## CS – Citrate synthase in Canis lupus

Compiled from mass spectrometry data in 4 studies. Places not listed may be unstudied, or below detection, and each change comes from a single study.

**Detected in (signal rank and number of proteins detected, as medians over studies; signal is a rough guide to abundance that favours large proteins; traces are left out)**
  endothelial colony-forming cells  rank 360 of 7200 (1 study)
  SI-6 cells (Canis lupus familiaris with Influenza A virus)  rank 160 of 1300 (1 study)
  MDCK cells (Canis lupus familiaris with Influenza A virus)  rank 190 of 1300 (1 study)
  mammary tumor  rank 260 of 2000 (1 study)

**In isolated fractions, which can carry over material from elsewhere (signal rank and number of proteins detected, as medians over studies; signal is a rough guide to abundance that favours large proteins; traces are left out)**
  jejunum, mucus  rank 220 of 3500 (1 study)
  duodenum, mucus  rank 220 of 3300 (1 study)
  cecum, mucus  rank 200 of 2700 (1 study)
  ileum, mucus  rank 260 of 3100 (1 study)
  distal colon, mucus  rank 300 of 3600 (1 study)
  proximal colon, mucus  rank 310 of 3200 (1 study)